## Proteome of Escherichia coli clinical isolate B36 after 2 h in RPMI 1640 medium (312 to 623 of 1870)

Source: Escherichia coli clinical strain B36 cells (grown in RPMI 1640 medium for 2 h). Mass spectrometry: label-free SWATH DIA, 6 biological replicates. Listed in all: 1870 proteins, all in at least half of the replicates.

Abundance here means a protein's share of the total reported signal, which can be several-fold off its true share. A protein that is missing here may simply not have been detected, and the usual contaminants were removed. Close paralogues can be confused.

aidB (Putative acyl-CoA dehydrogenase AidB): 0.061%
ilvD (Dihydroxy-acid dehydratase): 0.061%
asd (Aspartate-semialdehyde dehydrogenase): 0.06%
ddpA (Probable D,D-dipeptide-binding periplasmic protein DdpA): 0.06%
uspG (Universal stress protein UP12): 0.06%
accC (Biotin carboxylase): 0.06%
slyD (FKBP-type peptidyl-prolyl cis-trans isomerase SlyD): 0.06%
ybiB (Uncharacterized protein YbiB): 0.06%
metQ (D-methionine-binding lipoprotein MetQ): 0.059%
glmS (Glutamine--fructose-6-phosphate aminotransferase [isomerizing]): 0.059%
purD (Phosphoribosylamine--glycine ligase): 0.059%
ppc (Phosphoenolpyruvate carboxylase): 0.059%
surA (Chaperone SurA): 0.059%
ydfG (NADP-dependent 3-hydroxy acid dehydrogenase YdfG): 0.059%
pyrB (Aspartate carbamoyltransferase catalytic subunit): 0.058%
nuoC (NADH-quinone oxidoreductase subunit C/D): 0.058%
gyrB (DNA gyrase subunit B): 0.058%
hemX (Protein HemX): 0.058%
putA (Bifunctional protein PutA): 0.058%
fecA (Fe(3+) dicitrate transport protein FecA): 0.057%
gstA (Glutathione S-transferase GstA): 0.057%
hldE (Bifunctional protein HldE): 0.057%
gmhA (Phosphoheptose isomerase): 0.057%
tolC (Outer membrane protein TolC): 0.056%
yjgR (Uncharacterized protein YjgR): 0.056%
serC (Phosphoserine aminotransferase): 0.056%
ydgH (Protein YdgH): 0.056%
yccU (Uncharacterized protein YccU): 0.056%
yaeH (UPF0325 protein YaeH): 0.055%
ivy (Inhibitor of vertebrate lysozyme): 0.055%
dacC (D-alanyl-D-alanine carboxypeptidase DacC): 0.055%
pfkA (ATP-dependent 6-phosphofructokinase isozyme 1): 0.054%
metG (Methionine--tRNA ligase): 0.054%
ybeL (Uncharacterized protein YbeL): 0.054%
mdtF (Multidrug resistance protein MdtF): 0.054%
modA (Molybdate-binding protein ModA): 0.054%
iscS (Cysteine desulfurase IscS): 0.054%
yeaG (Serine/threonine kinase YeaG): 0.053%
dacA (D-alanyl-D-alanine carboxypeptidase DacA): 0.053%
pmbA (Metalloprotease PmbA): 0.053%
infC (Translation initiation factor IF-3): 0.053%
ygdI (Uncharacterized lipoprotein YgdI): 0.053%
ychF (Ribosome-binding ATPase YchF): 0.052%
tcyJ (L-cystine-binding protein TcyJ): 0.051%
speB (Agmatinase): 0.051%
gcvT (Aminomethyltransferase): 0.051%
yghA (Uncharacterized oxidoreductase YghA): 0.051%
maoP (Macrodomain Ori protein): 0.051%
panC (Pantothenate synthetase): 0.051%
yccJ (Uncharacterized protein YccJ): 0.051%
clpA (ATP-dependent Clp protease ATP-binding subunit ClpA): 0.051%
ydbK (Probable pyruvate-flavodoxin oxidoreductase): 0.05%
nadE (NH(3)-dependent NAD(+) synthetase): 0.05%
purF (Amidophosphoribosyltransferase): 0.05%
dcrB (Inner membrane lipoprotein DcrB): 0.05%
glnS (Glutamine--tRNA ligase): 0.049%
gltI (Glutamate/aspartate import solute-binding protein): 0.049%
fdoG (Formate dehydrogenase-O major subunit): 0.049%
nrdB (Ribonucleoside-diphosphate reductase 1 subunit beta): 0.049%
hemL (Glutamate-1-semialdehyde 2,1-aminomutase): 0.048%
tmaR (Pole-localizer protein TmaR): 0.048%
yebC (Probable transcriptional regulatory protein YebC): 0.048%
trpB (Tryptophan synthase beta chain): 0.048%
ybeZ (PhoH-like protein): 0.048%
cadA (Inducible lysine decarboxylase): 0.048%
nuoF (NADH-quinone oxidoreductase subunit F): 0.048%
fabF (3-oxoacyl-[acyl-carrier-protein] synthase 2): 0.048%
rnr (Ribonuclease R): 0.047%
qorA (Quinone oxidoreductase 1): 0.047%
bcp (Peroxiredoxin Bcp): 0.047%
rpmF (Large ribosomal subunit protein bL32): 0.047%
aceA (Isocitrate lyase): 0.046%
ompC (Outer membrane porin C): 0.046%
nagB (Glucosamine-6-phosphate deaminase): 0.046%
ynjE (Thiosulfate sulfurtransferase YnjE): 0.046%
mdoG (Glucans biosynthesis protein G): 0.046%
trpS (Tryptophan--tRNA ligase): 0.045%
rpsN (Small ribosomal subunit protein uS14): 0.045%
gltX (Glutamate--tRNA ligase): 0.045%
fklB (FKBP-type 22 kDa peptidyl-prolyl cis-trans isomerase): 0.045%
purT (Formate-dependent phosphoribosylglycinamide formyltransferase): 0.044%
purB (Adenylosuccinate lyase): 0.044%
ybiS (Probable L,D-transpeptidase YbiS): 0.044%
malP (Maltodextrin phosphorylase): 0.044%
eda (KHG/KDPG aldolase): 0.044%
hslO (33 kDa chaperonin): 0.044%
ugpB (sn-glycerol-3-phosphate-binding periplasmic protein UgpB): 0.043%
bepA (Beta-barrel assembly-enhancing protease): 0.043%
metK (S-adenosylmethionine synthase): 0.042%
ftnA (Bacterial non-heme ferritin): 0.042%
def (Peptide deformylase): 0.042%
serA (D-3-phosphoglycerate dehydrogenase): 0.041%
grxD (Glutaredoxin 4): 0.041%
bamB (Outer membrane protein assembly factor BamB): 0.041%
ycfP (UPF0227 protein YcfP): 0.041%
tldD (Metalloprotease TldD): 0.041%
ispG (4-hydroxy-3-methylbut-2-en-1-yl diphosphate synthase (flavodoxin)): 0.041%
kdsB (3-deoxy-manno-octulosonate cytidylyltransferase): 0.041%
raiA (Ribosome-associated inhibitor A): 0.041%
yeaD (Putative glucose-6-phosphate 1-epimerase): 0.04%
ynhG (Probable L,D-transpeptidase YnhG): 0.04%
narZ (Respiratory nitrate reductase 2 alpha chain): 0.04%
topA (DNA topoisomerase 1): 0.04%
ssb (Single-stranded DNA-binding protein): 0.04%
hisS (Histidine--tRNA ligase): 0.04%
damX (Cell division protein DamX): 0.039%
yeeZ (Protein YeeZ): 0.039%
ndk (Nucleoside diphosphate kinase): 0.039%
hcp (Hydroxylamine reductase): 0.039%
rpe (Ribulose-phosphate 3-epimerase): 0.039%
carA (Carbamoyl phosphate synthase small chain): 0.039%
ybeD (UPF0250 protein YbeD): 0.039%
yhhA (Uncharacterized protein YhhA): 0.039%
pyrH (Uridylate kinase): 0.039%
degQ (Periplasmic pH-dependent serine endoprotease DegQ): 0.038%
yciO (Uncharacterized protein YciO): 0.038%
trpC (Tryptophan biosynthesis protein TrpCF): 0.038%
infA (Translation initiation factor IF-1): 0.038%
cysQ (3'(2'),5'-bisphosphate nucleotidase CysQ): 0.038%
lrp (Leucine-responsive regulatory protein): 0.038%
secB (Protein-export protein SecB): 0.037%
lptD (LPS-assembly protein LptD): 0.037%
yajC (Sec translocon accessory complex subunit YajC): 0.037%
msyB (Acidic protein MsyB): 0.037%
ahr (Aldehyde reductase Ahr): 0.037%
zapG (Z-ring associated protein G): 0.037%
atpC (ATP synthase epsilon chain): 0.037%
cusC (Cation efflux system protein CusC): 0.036%
gltB (Glutamate synthase [NADPH] large chain): 0.036%
spy (Periplasmic chaperone Spy): 0.036%
yajO (1-deoxyxylulose-5-phosphate synthase YajO): 0.036%
ydjA (Putative NAD(P)H nitroreductase YdjA): 0.036%
moaB (Molybdenum cofactor biosynthesis protein B): 0.036%
pepB (Peptidase B): 0.036%
ppnN (Pyrimidine/purine nucleotide 5'-monophosphate nucleosidase): 0.036%
speA (Biosynthetic arginine decarboxylase): 0.036%
fliC (Flagellin): 0.036%
prpD (2-methylcitrate dehydratase): 0.035%
panB (3-methyl-2-oxobutanoate hydroxymethyltransferase): 0.035%
glmU (Bifunctional protein GlmU): 0.035%
ybgI (GTP cyclohydrolase 1 type 2 homolog): 0.035%
tdcE (PFL-like enzyme TdcE): 0.035%
ahpF (Alkyl hydroperoxide reductase subunit F): 0.035%
fbp (Fructose-1,6-bisphosphatase class 1): 0.035%
yhjG (AsmA family protein YhjG): 0.035%
yfgD (Uncharacterized protein YfgD): 0.035%
zapB (Cell division protein ZapB): 0.035%
thrA (Bifunctional aspartokinase/homoserine dehydrogenase 1): 0.035%
potD (Spermidine/putrescine-binding periplasmic protein): 0.034%
trpE (Anthranilate synthase component 1): 0.034%
sodC (Superoxide dismutase [Cu-Zn]): 0.034%
gor (Glutathione reductase): 0.034%
dksA (RNA polymerase-binding transcription factor DksA): 0.034%
tdcF (Putative reactive intermediate deaminase TdcF): 0.034%
proA (Gamma-glutamyl phosphate reductase): 0.033%
mpl (UDP-N-acetylmuramate--L-alanyl-gamma-D-glutamyl-meso-2,6-diaminoheptandioate ligase): 0.033%
yqjG (Glutathionyl-hydroquinone reductase YqjG): 0.033%
thrC (Threonine synthase): 0.033%
nfuA (Fe/S biogenesis protein NfuA): 0.032%
greA (Transcription elongation factor GreA): 0.032%
proQ (RNA chaperone ProQ): 0.032%
proC (Pyrroline-5-carboxylate reductase): 0.032%
efp (Elongation factor P): 0.032%
ppiA (Peptidyl-prolyl cis-trans isomerase A): 0.032%
hdhA (7alpha-hydroxysteroid dehydrogenase): 0.032%
nuoB (NADH-quinone oxidoreductase subunit B): 0.031%
usg (USG-1 protein): 0.031%
accD (Acetyl-coenzyme A carboxylase carboxyl transferase subunit beta): 0.031%
cysS (Cysteine--tRNA ligase): 0.031%
astD (N-succinylglutamate 5-semialdehyde dehydrogenase): 0.031%
yahO (Uncharacterized protein YahO): 0.031%
argS (Arginine--tRNA ligase): 0.03%
galM (Aldose 1-epimerase): 0.03%
rhlB (ATP-dependent RNA helicase RhlB): 0.03%
acrB (Multidrug efflux pump subunit AcrB): 0.03%
trmD (tRNA (guanine-N(1)-)-methyltransferase): 0.03%
pepP (Xaa-Pro aminopeptidase): 0.03%
menB (1,4-dihydroxy-2-naphthoyl-CoA synthase): 0.03%
ydcL (Uncharacterized lipoprotein YdcL): 0.03%
yceH (UPF0502 protein YceH): 0.03%
ytfQ (Galactofuranose-binding protein YtfQ): 0.029%
tdh (L-threonine 3-dehydrogenase): 0.029%
guaC (GMP reductase): 0.029%
ptsG (PTS system glucose-specific EIICB component): 0.029%
ddlA (D-alanine--D-alanine ligase A): 0.029%
dnaJ (Chaperone protein DnaJ): 0.029%
ubiK (Ubiquinone biosynthesis accessory factor UbiK): 0.028%
yebF (Protein YebF): 0.028%
prpB (2-methylisocitrate lyase): 0.028%
manA (Mannose-6-phosphate isomerase): 0.028%
bamD (Outer membrane protein assembly factor BamD): 0.028%
phoP (Transcriptional regulatory protein PhoP): 0.028%
ghrB (Glyoxylate/hydroxypyruvate reductase B): 0.028%
gfcE (Putative polysaccharide export protein GfcE): 0.028%
aes (Acetyl esterase): 0.027%
fabZ (3-hydroxyacyl-[acyl-carrier-protein] dehydratase FabZ): 0.027%
tas (Protein tas): 0.027%
pdxI (Pyridoxine 4-dehydrogenase): 0.027%
rodZ (Cytoskeleton protein RodZ): 0.027%
cpoB (Cell division coordinator CpoB): 0.027%
ffh (Signal recognition particle protein): 0.027%
frsA (Esterase FrsA): 0.027%
aceB (Malate synthase A): 0.027%
ybgS (Uncharacterized protein YbgS): 0.027%
mrp (Iron-sulfur cluster carrier protein): 0.027%
purM (Phosphoribosylformylglycinamidine cyclo-ligase): 0.027%
polA (DNA polymerase I): 0.027%
uxuA (Mannonate dehydratase): 0.026%
aroG (Phospho-2-dehydro-3-deoxyheptonate aldolase, Phe-sensitive): 0.026%
maeA (NAD-dependent malic enzyme): 0.026%
trpGD (Bifunctional protein TrpGD): 0.026%
mtlD (Mannitol-1-phosphate 5-dehydrogenase): 0.026%
ymdB (O-acetyl-ADP-ribose deacetylase): 0.026%
sra (Stationary-phase-induced ribosome-associated protein): 0.026%
fadB (Fatty acid oxidation complex subunit alpha): 0.026%
selD (Selenide, water dikinase): 0.026%
ydhF (Oxidoreductase YdhF): 0.026%
astC (Succinylornithine transaminase): 0.026%
pdxB (Erythronate-4-phosphate dehydrogenase): 0.026%
yjdN (Protein YjdN): 0.026%
uvrB (UvrABC system protein B): 0.026%
yciN (Protein YciN): 0.026%
srmB (ATP-dependent RNA helicase SrmB): 0.026%
slt (Soluble lytic murein transglycosylase): 0.026%
mtlA (PTS system mannitol-specific EIICBA component): 0.026%
fabH (Beta-ketoacyl-[acyl-carrier-protein] synthase III): 0.025%
mtnN (5'-methylthioadenosine/S-adenosylhomocysteine nucleosidase): 0.025%
dcd (dCTP deaminase): 0.025%
rnb (Exoribonuclease 2): 0.025%
dppA (Dipeptide-binding protein): 0.025%
hcr (NADH oxidoreductase HCR): 0.025%
fur (Ferric uptake regulation protein): 0.025%
dolP (Outer membrane lipoprotein DolP): 0.025%
cpdB (2',3'-cyclic-nucleotide 2'-phosphodiesterase/3'-nucleotidase): 0.025%
amn (AMP nucleosidase): 0.025%
yhbO (Protein/nucleic acid deglycase 2): 0.025%
uxaC (Uronate isomerase): 0.025%
lpoB (Penicillin-binding protein activator LpoB): 0.024%
glgA (Glycogen synthase): 0.024%
argG (Argininosuccinate synthase): 0.024%
gudD (Glucarate dehydratase): 0.024%
glgC (Glucose-1-phosphate adenylyltransferase): 0.024%
lpoA (Penicillin-binding protein activator LpoA): 0.024%
murA (UDP-N-acetylglucosamine 1-carboxyvinyltransferase): 0.024%
yidC (Membrane protein insertase YidC): 0.024%
nagA (N-acetylglucosamine-6-phosphate deacetylase): 0.024%
eco (Ecotin): 0.024%
cpxR (Transcriptional regulatory protein CpxR): 0.024%
ldhA (D-lactate dehydrogenase): 0.024%
cysI (Sulfite reductase [NADPH] hemoprotein beta-component): 0.024%
der (GTPase Der): 0.024%
malM (Maltose operon periplasmic protein): 0.024%
frmA (S-(hydroxymethyl)glutathione dehydrogenase): 0.024%
yicC (Endoribonuclease YicC): 0.024%
glmM (Phosphoglucosamine mutase): 0.024%
psuG (Pseudouridine-5'-phosphate glycosidase): 0.023%
ilvA (L-threonine dehydratase biosynthetic IlvA): 0.023%
ompW (Outer membrane protein W): 0.023%
yhhX (Uncharacterized oxidoreductase YhhX): 0.023%
gshA (Glutamate--cysteine ligase): 0.023%
treA (Periplasmic trehalase): 0.023%
ppk (Polyphosphate kinase): 0.023%
manZ (PTS system mannose-specific EIID component): 0.023%
nlpD (Murein hydrolase activator NlpD): 0.023%
atpH (ATP synthase subunit delta): 0.023%
mfd (Transcription-repair-coupling factor): 0.023%
seqA (Negative modulator of initiation of replication): 0.023%
napA (Periplasmic nitrate reductase): 0.023%
uvrA (UvrABC system protein A): 0.023%
ygaM (Uncharacterized protein YgaM): 0.023%
yniA (Probable ketoamine kinase YniA): 0.023%
xthA (Exodeoxyribonuclease III): 0.022%
betB (Betaine aldehyde dehydrogenase): 0.022%
nrdR (Transcriptional repressor NrdR): 0.022%
ribC (Riboflavin synthase): 0.022%
hisJ (Histidine-binding periplasmic protein): 0.022%
pdxJ (Pyridoxine 5'-phosphate synthase): 0.022%
nirB (Nitrite reductase (NADH) large subunit): 0.022%
rraB (Regulator of ribonuclease activity B): 0.022%
galF (UTP--glucose-1-phosphate uridylyltransferase): 0.022%
efeO (Iron uptake system component EfeO): 0.022%
murD (UDP-N-acetylmuramoylalanine--D-glutamate ligase): 0.022%
can (Carbonic anhydrase 2): 0.022%
ilvE (Branched-chain-amino-acid aminotransferase): 0.022%
ribD (Riboflavin biosynthesis protein RibD): 0.022%
prfB (Peptide chain release factor RF2): 0.022%
rapA (RNA polymerase-associated protein RapA): 0.022%
yaeP (UPF0253 protein YaeP): 0.022%
fecB (Fe(3+) dicitrate-binding periplasmic protein FecB): 0.022%
plsB (Glycerol-3-phosphate acyltransferase): 0.022%
galE (UDP-glucose 4-epimerase): 0.022%
aldA (Lactaldehyde dehydrogenase): 0.021%
glyQ (Glycine--tRNA ligase alpha subunit): 0.021%
gshB (Glutathione synthetase): 0.021%
yjbR (Uncharacterized protein YjbR): 0.021%
ftsY (Signal recognition particle receptor FtsY): 0.021%
otsA (Trehalose-6-phosphate synthase): 0.021%
ydeN (Uncharacterized sulfatase YdeN): 0.021%
zipA (Cell division protein ZipA): 0.021%
hemY (Protein HemY): 0.021%
fucU (L-fucose mutarotase): 0.021%
prc (Tail-specific protease): 0.02%
mak (Fructokinase): 0.02%
yfcZ (UPF0381 protein YfcZ): 0.02%
gpsA (Glycerol-3-phosphate dehydrogenase [NAD(P)+]): 0.02%
secD (Protein translocase subunit SecD): 0.02%
yhiI (Uncharacterized protein YhiI): 0.02%
garR (2-hydroxy-3-oxopropionate reductase): 0.02%
glgP (Glycogen phosphorylase): 0.02%
mscS (Small-conductance mechanosensitive channel): 0.02%
rob (Right origin-binding protein): 0.02%
yihD (Protein YihD): 0.02%